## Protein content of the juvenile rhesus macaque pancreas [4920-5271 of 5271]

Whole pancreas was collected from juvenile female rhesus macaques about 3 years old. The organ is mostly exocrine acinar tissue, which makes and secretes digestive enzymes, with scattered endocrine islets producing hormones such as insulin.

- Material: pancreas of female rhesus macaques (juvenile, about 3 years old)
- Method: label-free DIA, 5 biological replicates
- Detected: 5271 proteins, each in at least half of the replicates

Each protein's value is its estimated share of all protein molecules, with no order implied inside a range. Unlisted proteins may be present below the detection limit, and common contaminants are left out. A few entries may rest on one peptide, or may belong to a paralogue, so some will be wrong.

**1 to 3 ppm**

| Id | Protein id | Protein |
| --- | --- | --- |
| A0A1D5Q086 | A0A1D5Q086 | Cap binding complex dependent translation initiation factor |
| A0A1D5Q151 | A0A1D5Q151 | Nuclear nucleic acid-binding protein C1D |
| A0A1D5Q1H1 | A0A1D5Q1H1 |  |
| A0A1D5Q4R0 | A0A1D5Q4R0 |  |
| A0A1D5Q4R3 | A0A1D5Q4R3 |  |
| A0A1D5Q4T1 | A0A1D5Q4T1 |  |
| A0A1D5Q566 | A0A1D5Q566 |  |
| A0A1D5Q6B9 | A0A1D5Q6B9 |  |
| A0A1D5Q736 | A0A1D5Q736 |  |
| A0A1D5Q7F2 | A0A1D5Q7F2 |  |
| A0A1D5Q7V1 | A0A1D5Q7V1 |  |
| A0A1D5Q7Z6 | A0A1D5Q7Z6 |  |
| A0A1D5Q834 | A0A1D5Q834 |  |
| A0A1D5Q875 | A0A1D5Q875 |  |
| A0A1D5Q8S7 | A0A1D5Q8S7 |  |
| A0A1D5QA91 | A0A1D5QA91 |  |
| A0A1D5QC18 | A0A1D5QC18 |  |
| A0A1D5QCF9 | A0A1D5QCF9 |  |
| A0A1D5QDB5 | A0A1D5QDB5 |  |
| A0A1D5QF62 | A0A1D5QF62 |  |
| A0A1D5QGK1 | A0A1D5QGK1 |  |
| A0A1D5QIR0 | A0A1D5QIR0 |  |
| A0A1D5QL73 | A0A1D5QL73 |  |
| A0A1D5QLY2 | A0A1D5QLY2 |  |
| A0A1D5QLZ6 | A0A1D5QLZ6 |  |
| A0A1D5QM68 | A0A1D5QM68 |  |
| A0A1D5QM80 | A0A1D5QM80 |  |
| A0A1D5QNM6 | A0A1D5QNM6 |  |
| A0A1D5QPG3 | A0A1D5QPG3 |  |
| A0A1D5QQ20 | A0A1D5QQ20 |  |
| A0A1D5QQD8 | A0A1D5QQD8 |  |
| A0A1D5QTT0 | A0A1D5QTT0 |  |
| A0A1D5QTV7 | A0A1D5QTV7 |  |
| A0A1D5QUL6 | A0A1D5QUL6 |  |
| A0A1D5QV47 | A0A1D5QV47 |  |
| A0A1D5QV99 | A0A1D5QV99 |  |
| A0A1D5QVJ3 | A0A1D5QVJ3 |  |
| A0A1D5QVT5 | A0A1D5QVT5 |  |
| A0A1D5QWC7 | A0A1D5QWC7 |  |
| A0A1D5R2U1 | A0A1D5R2U1 |  |
| A0A1D5R525 | A0A1D5R525 |  |
| A0A1D5R6N4 | A0A1D5R6N4 |  |
| A0A1D5R724 | A0A1D5R724 |  |
| A0A1D5RA75 | A0A1D5RA75 |  |
| A0A1D5RD58 | A0A1D5RD58 |  |
| A0A1D5RDC3 | A0A1D5RDC3 |  |
| A0A1D5RDG2 | A0A1D5RDG2 |  |
| A0A1D5REJ0 | A0A1D5REJ0 |  |
| A0A1D5RGK5 | A0A1D5RGK5 |  |
| A0A1D5RGN3 | A0A1D5RGN3 |  |
| A0A1D5RH16 | A0A1D5RH16 |  |
| A0A1D5RHG6 | A0A1D5RHG6 |  |
| A0A1D5RHL0 | A0A1D5RHL0 |  |
| A0A1D5RK09 | A0A1D5RK09 |  |
| A0A1D5RK71 | A0A1D5RK71 |  |
| A0A1D5RKR8 | A0A1D5RKR8 |  |
| A8CZ27 | A8CZ27 | Coagulation factor IX |
| ABHD6 | F7HIR3 | Monoacylglycerol lipase ABHD6 |
| ACTR3B | A0A1D5RDF9 | Actin related protein 3B |
| ACTR8 | F6SIB6 | Actin-related protein 8 |
| ADA | F7AJ20 | Adenosine deaminase |
| ADCK1 | A0A1D5RB81 | AarF domain-containing protein kinase 1 |
| ADIPOQ | A0A1D5R549 | Adiponectin, C1Q and collagen domain containing |
| AGAP3 | A0A1D5QGG8 | ArfGAP with GTPase domain, ankyrin repeat and PH domain 3 |
| AKAP8 | F7DSP9 | A-kinase anchoring protein 8 |
| ALKBH4 | F7GYC6 | AlkB homolog 4, lysine demethylase |
| ANKRD13A | G7N5G0 | Ankyrin repeat domain-containing protein 13A |
| ANXA9 | F7E6S3 | Annexin |
| AP4B1 | F7H7N3 | AP complex subunit beta |
| AP4E1 | F6UD43 | AP-4 complex subunit epsilon |
| AP5M1 | F7HK39 | AP-5 complex subunit mu-1 |
| ARHGEF12 | A0A1D5Q9F3 | Rho guanine nucleotide exchange factor 12 |
| ARID1A | F7DX53 | AT-rich interaction domain 1A |
| ARIH2 | A0A1D5QI49 | RBR-type E3 ubiquitin transferase |
| ARV1 | F6S2Q3 | Protein ARV |
| ASAP2 | A0A1D5Q7M9 | ArfGAP with SH3 domain, ankyrin repeat and PH domain 2 |
| ATG12 | H9FML9 | Ubiquitin-like protein ATG12 |
| ATG4B | A0A1D5QWY6 | Cysteine protease |
| ATP11C | F7EFZ5 | Phospholipid-transporting ATPase |
| ATRX | F6ZEI1 | Transcriptional regulator ATRX |
| BCO1 | G7NR55 | Beta-carotene oxygenase 1 |
| BCR | F6SE57 | BCR activator of RhoGEF and GTPase |
| BPTF | F6ZW60 | Bromodomain PHD finger transcription factor |
| BRSK2 | H9G1I4 | BR serine/threonine kinase 2 |
| BTD | A0A1D5Q9Y5 | Biotinidase |
| C2CD2L | A0A1D5RGA0 | C2CD2 like |
| C4H6orf163 | F7GAB4 | Chromosome 4 C6orf163 homolog |
| C4H6orf47 | G7MRJ0 | Protein G4 |
| CALCOCO2 | A0A1D5QCK7 | Calcium-binding and coiled-coil domain-containing protein 2 |
| CAMKK2 | A0A1D5QDC1 | calcium/calmodulin-dependent protein kinase |
| CC2D1B | F7CZL5 | Coiled-coil and C2 domain-containing protein 1B |
| CCDC158 | F7H4V6 | Coiled-coil domain containing 158 |
| CEP41 | A0A1D5QXZ4 | Centrosomal protein of 41 kDa |
| CIAO1 | F6SGP0 | Probable cytosolic iron-sulfur protein assembly protein CIAO1 |
| CLSTN1 | F7HLC4 | Beta-catenin-interacting protein 1 |
| CNPY4 | F6YGW4 | Canopy FGF signaling regulator 4 |
| CPSF4 | F7BI49 | Cleavage and polyadenylation specificity factor subunit 4 |
| CRTAP | F7DE29 | Cartilage-associated protein |
| CXXC1 | A0A1D5Q5P3 | CXXC-type zinc finger protein 1 |
| CYBB | F6X7S5 | NADPH oxidase 2 |
| DBR1 | F6V8K9 | Lariat debranching enzyme |
| DCAF5 | A0A1D5QZH4 | DDB1 and CUL4 associated factor 5 |
| DCK | F6WR63 | Deoxycytidine kinase |
| DDX54 | F7ET69 | ATP-dependent RNA helicase DDX54 |
| DHRS13 | F7F6Q3 | Dehydrogenase/reductase SDR family member 13 |
| DNTTIP2 | F7H033 | Deoxynucleotidyltransferase terminal interacting protein 2 |
| DYRK1A | F7FBT2 | Dual specificity tyrosine-phosphorylation-regulated kinase 1A |
| ECD | F6WGQ2 | Ecdysoneless cell cycle regulator |
| EGK_00996 | G7MI44 | RRM domain-containing protein |
| EGK_01522 | G7ME86 | Nectin-4 |
| EGK_01700 | G7MEP1 | Laminin subunit beta-3 |
| EGK_02151 | G7MFR9 | ATP-binding cassette sub-family B member 10, mitochondrial |
| EGK_02484 | G7N508 | E3 ubiquitin-protein ligase |
| EGK_02841 | G7N3D0 | Ig-like domain-containing protein |
| EGK_03995 | G7N7T7 | Rabenosyn, RAB effector |
| EGK_07324 | G7NFT2 | Lipocalin/cytosolic fatty-acid binding domain-containing protein |
| EGK_07995 | G7NHT3 | Esterase OVCA2 |
| EGK_09382 | G7NJG0 | Bis(monoacylglycero)phosphate synthase CLN5 |
| EGK_10561 | G7NMX5 | Potassium channel subfamily K member |
| EGK_10862 | G7NNS2 | Trans-1,2-dihydrobenzene-1,2-diol dehydrogenase |
| EGK_11240 | G7MK20 | Fibronectin type-III domain-containing protein |
| EGK_11784 | G7MJ05 | PDZ GRASP-type domain-containing protein |
| EGK_13417 | G7MNK9 | Sorting nexin-8 |
| EGK_13943 | G7MLW6 | Peroxisomal ATPase PEX1 |
| EGK_15287 | G7MQ76 | Alpha-L-fucosidase |
| EGK_16678 | G7MV93 | Stabilin-1 |
| EGK_18849 | G7MZ39 | Rab11 family-interacting protein 2 |
| EGK_18863 | G7MZ51 | Transforming acidic coiled-coil-containing protein C-terminal domain-containing protein |
| EGK_19037 | G7MZJ3 | RPE-spondin |
| EGK_20209 | G7N1G4 | L-fucose mutarotase |
| EGK_20902 | G7NRC5 | Cohesin subunit SA |
| ELMO2 | F6WWC5 | Engulfment and cell motility 2 |
| ERBIN | F7CEY3 | Erbin |
| EXT2 | A0A1D5Q944 | 1-aminocyclopropane-1-carboxylate synthase-like protein 1 |
| F1D884 | F1D884 | Anti-quaternary epitope monoclonal antibody heavy chain |
| F6RE77 | F6RE77 |  |
| F6TSW2 | F6TSW2 | ATPase family gene 2 protein homolog B |
| F6UIX9 | F6UIX9 |  |
| F6W6K7 | F6W6K7 |  |
| F6YYY3 | F6YYY3 |  |
| F7ALL1 | F7ALL1 |  |
| F7B665 | F7B665 |  |
| F7BU12 | F7BU12 |  |
| F7C5L8 | F7C5L8 |  |
| F7EEP2 | F7EEP2 |  |
| F7F3T0 | F7F3T0 |  |
| F7FVD5 | F7FVD5 |  |
| F7G890 | F7G890 |  |
| F7GHV7 | F7GHV7 |  |
| F7GYP6 | F7GYP6 |  |
| F7H7N1 | F7H7N1 |  |
| FAAH2 | F6VCV8 | fatty acid amide hydrolase |
| FBXW11 | A0A1D5QPH5 | F-box and WD repeat domain containing 11 |
| FERMT3 | F6T960 | FERM domain containing kindlin 3 |
| FGD3 | F6W261 | FYVE, RhoGEF and PH domain-containing protein 3 |
| FLJ44606 | H9EWU2 | Glutaredoxin-like protein |
| FUT1 | Q9TUD2 | L-Fucosyltransferase |
| GABARAPL2 | F6W1M5 | Gamma-aminobutyric acid receptor-associated protein-like 2 |
| GALNT7 | F6ZUC7 | Polypeptide N-acetylgalactosaminyltransferase |
| GDPD2 | F6SE50 | Glycerophosphodiester phosphodiesterase domain containing 2 |
| GGT7 | H9ETE7 | Glutathione hydrolase |
| GLT8D1 | F7ECP8 | Glycosyltransferase 8 domain-containing protein 1 |
| GNL3L | F7HU85 | Guanine nucleotide-binding protein-like 3-like protein |
| GOLIM4 | A0A1D5R0G9 | Golgi integral membrane protein 4 |
| GPALPP1 | F6TXN0 | GPALPP motifs-containing protein 1 |
| GPC1 | H9EWH5 | Glypican-1 |
| GTF2F2 | H9ERZ5 | General transcription factor IIF subunit 2 |
| GTF2H2 | A0A1D5R2W9 | General transcription factor IIH subunit |
| HECTD4 | F6V133 | HECT domain E3 ubiquitin protein ligase 4 |
| HERC1 | A0A1D5Q8J9 | HECT-type E3 ubiquitin transferase |
| HLA-DRB1 | I2CT78 | Major histocompatibility complex, class II, DR beta 1 |
| HMBS | F6U3X9 | Porphobilinogen deaminase |
| HOMER2 | A0A1D5RL65 | Homer scaffold protein 2 |
| HSD11B2 | F7H597 | 11-beta-hydroxysteroid dehydrogenase type 2 |
| HSPG2 | A0A1D5Q2W3 | Basement membrane-specific heparan sulfate proteoglycan core protein |
| HVCN1 | A0A1D5RHL6 | Voltage-gated hydrogen channel 1 |
| ICOSLG | A0A1D5Q2R9 | ICOS ligand |
| IDUA | H9FER1 | Alpha-L-iduronidase |
| IFI44 | F7C5I9 | Interferon-induced protein 44 |
| IFIT5 | H9EVA4 | Interferon-induced protein with tetratricopeptide repeats 5 |
| IKBKB | F6SHB2 | Inhibitor of nuclear factor kappa B kinase subunit beta |
| IKBKG | F7GMH1 | NF-kappa-B essential modulator |
| INTS1 | F7E4F3 | Integrator complex subunit 1 |
| IRF3 | B6CJX6 | Interferon regulatory factor 3 |
| ITM2B | F7AZN6 | Integral membrane protein 2 |
| KBTBD7 | F6S776 | Kelch repeat and BTB domain containing 7 |
| KIAA0100 | A0A1D5Q1M8 | KIAA0100 |
| KIAA0319L | F7G1C0 | KIAA0319 like |
| KIF3B | A0A1D5RKN9 | Kinesin-like protein |
| KLKB1 | A0A1D5Q7U7 | Plasma kallikrein |
| LGI4 | G7NM39 | Leucine-rich repeat LGI family member 4 |
| LLGL1 | F6WBS1 | LLGL scribble cell polarity complex component 1 |
| LMTK2 | A0A1D5QG16 | Serine/threonine-protein kinase LMTK2 |
| LOC698056 | F7B9G5 | DDB1- and CUL4-associated factor 13 |
| LOC704049 | F7CQ22 | FXYD domain-containing ion transport regulator |
| LRCH3 | A0A1D5QCK2 | Leucine rich repeats and calponin homology domain containing 3 |
| LRRC32 | F6YRW1 | Transforming growth factor beta activator LRRC32 |
| LRWD1 | F7GYC7 | Leucine-rich repeat and WD repeat-containing protein 1 |
| LYSMD3 | G7MV87 | LysM and putative peptidoglycan-binding domain-containing protein 3 |
| MAD1L1 | A0A1D5QQR5 | Mitotic arrest deficient 1 like 1 |
| Mamu-A1 | B7SKQ0 | MHC class I antigen |
| MAP2K4 | A0A1D5QAU9 | Dual specificity mitogen-activated protein kinase kinase 4 |
| MATN4 | A0A1D5Q2A6 | Matrilin 4 |
| MAX | A0A1D5QZQ1 | Protein max |
| MED11 | F7CJM4 | Mediator of RNA polymerase II transcription subunit 11 |
| MED29 | A0A1D5RKN0 | Mediator of RNA polymerase II transcription subunit 29 |
| MGAT1 | G7MUK4 | Alpha-1,3-mannosyl-glycoprotein 2-beta-N-acetylglucosaminyltransferase |
| MMRN2 | F7H4X6 | Multimerin-2 |
| MON1B | A0A1D5Q1M5 | Vacuolar fusion protein MON1 homolog |
| MPO | F7BAA9 | Myeloperoxidase |
| MRC2 | F6U941 | C-type mannose receptor 2 |
| MTMR12 | F7HMK6 | Myotubularin-related protein 12 |
| MX1 | A1E2I4 | Interferon-induced GTP-binding protein Mx1 |
| NDUFAF3 | F6VXY8 | NADH dehydrogenase [ubiquinone] 1 alpha subcomplex assembly factor 3 |
| NME7 | A0A1D5Q4C4 | NME/NM23 family member 7 |
| NOL6 | F6X5T2 | Nucleolar protein 6 |
| NUMBL | F6Z2Y7 | NUMB like endocytic adaptor protein |
| NUP188 | F7HSL2 | Nucleoporin NUP188 |
| NUP85 | A0A1D5RC65 | Nuclear pore complex protein Nup85 |
| NXN | F6VRC1 | Nucleoredoxin |
| ORMDL3 | F6RNL9 | ORMDL sphingolipid biosynthesis regulator 3 |
| OSCP1 | F6TU61 | Organic solute carrier partner 1 |
| PANK2 | F7FW50 | pantothenate kinase |
| PAOX | H9Z633 | Peroxisomal N(1)-acetyl-spermine/spermidine oxidase |
| PAPLN | F6WT50 | Papilin |
| PDE5A | A0A1D5R6Z5 | Phosphodiesterase |
| PDS5A | F6UEY4 | PDS5 cohesin associated factor A |
| PDXP | H9ZBG9 | Chronophin |
| PEX16 | A0A1D5RGL5 | Peroxisomal membrane protein PEX16 |
| PHLDB1 | H9FRU0 | Pleckstrin homology-like domain family B member 1 |
| PIEZO1 | F7FGI4 | Piezo type mechanosensitive ion channel component 1 |
| PIGN | F6WF63 | GPI ethanolamine phosphate transferase 1 |
| PIR | F6S6S2 | Pirin |
| PKN1 | A0A1D5QRX5 | Serine/threonine-protein kinase N1 |
| PLA2G15 | A0A1D5RAG6 | Lysosomal phospholipase A and acyltransferase |
| POMT2 | F6QLM4 | Dolichyl-phosphate-mannose--protein mannosyltransferase |
| PPP1R2 | F6T1H7 | Protein phosphatase 1 regulatory inhibitor subunit 2 |
| PPP4R2 | A0A1D5Q6P1 | Protein phosphatase 4 regulatory subunit 2 |
| PRMT3 | H9EQS5 | Protein arginine N-methyltransferase 3 |
| PSMG1 | G7MMS2 | Proteasome assembly chaperone 1 |
| PUM3 | F7C020 | Pumilio homolog 3 |
| RAB23 | F7GNA6 | Ras-related protein Rab-23 |
| RAB28 | A0A1D5QL69 | RAB28, member RAS onco family |
| RAB2B | F6VE85 | small monomeric GTPase |
| RAP2A | H9FBQ9 | Ras-related protein Rap-2 |
| RAPGEF1 | F7HBI2 | CRK SH3-binding GNRP |
| RBM23 | F7H1B1 | RNA binding motif protein 23 |
| RBM6 | G7ML78 | RNA binding motif protein 6 |
| RBPJ | A0A1D5R3Z3 | Recombining binding protein suppressor of hairless |
| RIPOR1 | A0A1D5QNY0 | Rho family-interacting cell polarization regulator 1 |
| RMDN2 | F6SF23 | Regulator of microtubule dynamics protein 2 |
| RNF113A | F6V216 | RING finger protein 113A |
| RNF214 | G7NCA4 | RING finger protein 214 |
| RNLS | F7CTL2 | Renalase, FAD dependent amine oxidase |
| RPH3AL | I2CXX4 | Rab effector Noc2 |
| RPS6KB2 | F7CQS0 | Ribosomal protein S6 kinase |
| RREB1 | F7B7M4 | Ras-responsive element-binding protein 1 |
| RRP1B | F7H8G2 | Ribosomal RNA processing 1B |
| RRS1 | F6T893 | Ribosome biogenesis regulatory protein |
| RWDD3 | H9FQC9 | RWD domain containing 3 |
| S100B | F7ANQ9 | Protein S100 |
| SBF1 | F7EE40 | SET binding factor 1 |
| SCAF1 | F6RK87 | SR-related CTD associated factor 1 |
| SETX | A0A1D5QQ75 | Probable helicase senataxin |
| SH3BP5 | G7MJV7 | SH3 domain-binding protein 5 |
| SH3TC2 | A0A1D5R086 | SH3 domain and tetratricopeptide repeats 2 |
| SIRT3 | F6TH81 | Sirtuin 3 |
| SLC11A1 | F7DV44 | protein-serine/threonine phosphatase |
| SLC15A4 | F6W1G2 | Solute carrier family 15 member 4 |
| SLC2A2 | F6U5N3 | Solute carrier family 2, facilitated glucose transporter member 2 |
| SLC43A3 | F7BRN1 | Solute carrier family 43 member 3 |
| SMURF2 | F7A9B7 | E3 ubiquitin-protein ligase |
| SNX13 | A0A1D5REA9 | Sorting nexin 13 |
| SOWAHB | F7E9Z1 | Sosondowah ankyrin repeat domain family member B |
| SOWAHC | F7GZJ1 | Sosondowah ankyrin repeat domain family member C |
| SPHK2 | F6XJ54 | sphingosine kinase |
| SPON1 | H9EU02 | Spondin-1 |
| SPTA1 | F7HJP2 | Spectrin alpha chain, erythrocytic 1 |
| STAT6 | G7N7E9 | Signal transducer and activator of transcription |
| STK11IP | A0A1D5QWS1 | Serine/threonine-protein kinase 11-interacting protein |
| STK39 | A0A1D5Q9U6 | non-specific serine/threonine protein kinase |
| STX3 | A0A1D5Q2C9 | Syntaxin-3 |
| SURF2 | F6ZCI4 | Surfeit 2 |
| SYNJ1 | F6PZA6 | Synaptojanin-1 |
| SYNM | F7C3M5 | Synemin |
| TAF6 | G7MNT3 | Transcription initiation factor TFIID subunit 6 |
| TAOK2 | F6UD15 | Serine/threonine-protein kinase TAO2 |
| TAP1 | H9ZCW0 | Antigen peptide transporter 1 |
| TBC1D1 | A0A1D5QBW6 | TBC1 domain family member 1 |
| TGFBRAP1 | F7AVU5 | Transforming growth factor beta receptor associated protein 1 |
| TIMP2 | F7GDZ7 | Metalloproteinase inhibitor 2 |
| TLK2 | F6U958 | non-specific serine/threonine protein kinase |
| TMEM55B | F6T137 | Phosphatidylinositol-4,5-bisphosphate 4-phosphatase |
| TMEM63B | F6SFW8 | Calcium-activated neutral proteinase 11 |
| TMEM68 | F6SPE5 | Transmembrane protein 68 |
| TNFAIP2 | F7DZ56 | Tumor necrosis factor alpha-induced protein 2 |
| TRIM26 | F7GW09 | Tripartite motif-containing protein 26 |
| TRIP6 | F7HPJ8 | Thyroid hormone receptor interactor 6 |
| TRRAP | A0A1D5QYK9 | Transformation/transcription domain associated protein |
| TUBGCP2 | F6VFC0 | Gamma-tubulin complex component |
| UACA | A0A1D5QXG6 | Uveal autoantigen with coiled-coil domains and ankyrin repeats |
| UBE2R2 | H9FW97 | E2 ubiquitin-conjugating enzyme |
| UBL5 | H9YVU4 | Ubiquitin-like protein 5 |
| UBXN7 | H9FSQ6 | UBX domain-containing protein 7 |
| UGGT2 | A0A1D5QZ45 | UDP-glucose ceramide glucosyltransferase-like 1 |
| UPF3B | A0A1D5Q9U5 | UPF3B regulator of nonsense mediated mRNA decay |
| UTP25 | F7HP44 | U3 small nucleolar RNA-associated protein 25 homolog |
| UTP4 | F6UF95 | UTP4 small subunit processome component |
| UTP6 | F6U7V6 | U3 small nucleolar RNA-associated protein 6 homolog |
| VIRMA | F7HTB4 | Vir like m6A methyltransferase associated |
| VPRBP | G7ML53 | DDB1- and CUL4-associated factor 1 |
| WDR89 | F7HKI4 | WD repeat-containing protein 89 |
| WNK1 | A0A1D5Q508 | non-specific serine/threonine protein kinase |
| ZBED3 | F7DG84 | Zinc finger BED-type containing 3 |
| ZC3H14 | F6Q8X3 | Zinc finger CCCH domain-containing protein 14 |
| ZC3H4 | F7GSF2 | Zinc finger CCCH domain-containing protein 4 |
| ZKSCAN1 | F6UAQ9 | Zinc finger protein with KRAB and SCAN domains 1 |
| ZNF787 | F6ZIP9 | Zinc finger protein 787 |

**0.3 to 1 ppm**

| Gene or accession | Protein id | Description |
| --- | --- | --- |
| A0A1D5Q0H9 | A0A1D5Q0H9 |  |
| A0A1D5Q685 | A0A1D5Q685 |  |
| A0A1D5Q6V5 | A0A1D5Q6V5 |  |
| A0A1D5QA61 | A0A1D5QA61 |  |
| A0A1D5QEL4 | A0A1D5QEL4 |  |
| A0A1D5QEL7 | A0A1D5QEL7 |  |
| A0A1D5QG95 | A0A1D5QG95 |  |
| A0A1D5RG09 | A0A1D5RG09 |  |
| A0A1D5RGF6 | A0A1D5RGF6 |  |
| ADCK2 | A0A1D5QWN1 | AarF domain containing kinase 2 |
| BID | A0A1D5QH89 | BH3-interacting domain death agonist |
| CYB5R2 | F7ARE6 | NADH-cytochrome b5 reductase |
| DOP1B | F6RG65 | DOP1 leucine zipper like protein B |
| EGK_00246 | G7MH17 | UBA domain-containing protein |
| F6Q1A3 | F6Q1A3 |  |
| F6TB74 | F6TB74 |  |
| FSTL1 | A0A1D5Q5V4 | Follistatin-related protein 1 |
| GTPBP10 | F7GZX5 | GTP-binding protein 10 |
| HIRA | F6YJT8 | Protein HIRA |
| IFT74 | F6VW47 | Intraflagellar transport 74 |
| INPP5F | F7FMT2 | Inositol polyphosphate-5-phosphatase F |
| LGALS8 | F6UKX3 | Galectin |
| LIMS2 | F6X2X1 | LIM and senescent cell antigen-like-containing domain protein |
| LRRC41 | A0A1D5RAR6 | Leucine-rich repeat-containing protein 41 |
| MRPL32 | H9FYM0 | Large ribosomal subunit protein bL32m |
| PADI2 | G7MH55 | Protein-arginine deiminase |
| PIAS1 | F7HEF1 | Protein inhibitor of activated STAT 1 |
| PRKD3 | A0A1D5QG47 | Serine/threonine-protein kinase |
| PYCARD | F7EZX3 | Apoptosis-associated speck-like protein containing a CARD |
| RBM12B | G7MZR8 | RNA-binding protein 12B |
| SYK | F7GLV2 | Tyrosine-protein kinase |
| UBE2L6 | F7BFH8 | E2 ubiquitin-conjugating enzyme |
| USP4 | F6Q281 | Ubiquitin carboxyl-terminal hydrolase |
| WAC | H9FVF8 | WW domain-containing adapter protein with coiled-coil |